== KIFAP3 (Kinesin associated protein 3), Sus scrofa ==

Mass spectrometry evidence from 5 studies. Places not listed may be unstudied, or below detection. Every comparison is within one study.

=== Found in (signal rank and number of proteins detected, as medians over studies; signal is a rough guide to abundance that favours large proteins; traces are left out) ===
- pancreas	#2000 of 6000 (1 study)
- pituitary gland	#2200 of 6400 (1 study)
- cerebral cortex	#2600 of 4600 (1 study)
- endometrium	#3100 of 5100 (1 study)
- caudate nucleus	#3600 of 5100 (1 study)
- pancreatic ductal organoids	#5200 of 8300 (1 study)